**Cavia porcellus Dld Dihydrolipoyl dehydrogenase**

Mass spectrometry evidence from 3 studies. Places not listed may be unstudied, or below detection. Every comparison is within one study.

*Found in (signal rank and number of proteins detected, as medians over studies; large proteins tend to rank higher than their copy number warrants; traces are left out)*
* retina	rank 490 of 6600 (1 study)
* sclera	rank 500 of 6100 (1 study)
* choroid	rank 710 of 6700 (1 study)
* cochlea	rank 350 of 1300 (1 study)

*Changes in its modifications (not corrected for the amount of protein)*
* S297 phosphorylation (XP_003469836.1): aortic constriction plus isoproterenol heart failure vs sham control, in left ventricle free wall of guinea pig hearts: 1.5-fold lower (n=4)